Aedes aegypti Glutathione transferase (5568408) [Q174Q1]

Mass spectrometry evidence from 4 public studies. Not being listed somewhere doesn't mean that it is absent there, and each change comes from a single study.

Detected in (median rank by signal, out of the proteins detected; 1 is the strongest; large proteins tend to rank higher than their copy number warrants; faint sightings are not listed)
Aag-2 cells (Aedes aegypti with Chikungunya virus)	no. 200 of 1300 (1 study)
Aag-2 cells	no. 330 of 1400 (1 study)
larva	no. 280 of 860 (1 study)
midgut	no. 920 of 2900 (1 study)
testis (Aedes aegypti with Wolbachia pipientis)	no. 1400 of 2400 (1 study)